== CAT4 (Catalase-4) in Glycine max ==

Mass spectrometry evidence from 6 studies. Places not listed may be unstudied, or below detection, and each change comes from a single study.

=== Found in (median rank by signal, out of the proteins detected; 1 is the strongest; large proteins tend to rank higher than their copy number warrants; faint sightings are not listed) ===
leaf | #68 of 4000 (2 studies, 41 to 94)
leaf (Glycine max with Tetranychus urticae) | #33 of 840 (1 study)
seed | #620 of 3500 (1 study)
tofu | #400 of 1300 (1 study)
miso (microbial community with Glycine max) | #580 of 1200 (1 study)
alternative protein food | #1700 of 4300 (1 study)

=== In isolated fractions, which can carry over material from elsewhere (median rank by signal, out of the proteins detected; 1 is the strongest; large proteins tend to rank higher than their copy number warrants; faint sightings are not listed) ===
root nodule, mitochondria | #170 of 2600 (1 study)